Os03g0661600 protein (Os03g0661600), Oryza sativa

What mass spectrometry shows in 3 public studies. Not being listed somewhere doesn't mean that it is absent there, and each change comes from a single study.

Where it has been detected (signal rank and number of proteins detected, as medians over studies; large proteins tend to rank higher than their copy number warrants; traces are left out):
  leaf — rank 2200 of 7700 (2 studies, 1200 to 3100)
  seedling — rank 1700 of 4200 (1 study)

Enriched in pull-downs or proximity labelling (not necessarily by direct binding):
  pull-down from GPX1-overexpressing line vs wild type [pull-downs from native extracts of 2-week-old rice seedlings]: 3.9x (n=3)

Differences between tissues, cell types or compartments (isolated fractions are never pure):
  seed vs leaf [Oryza sativa]: 2.3x lower (n=3)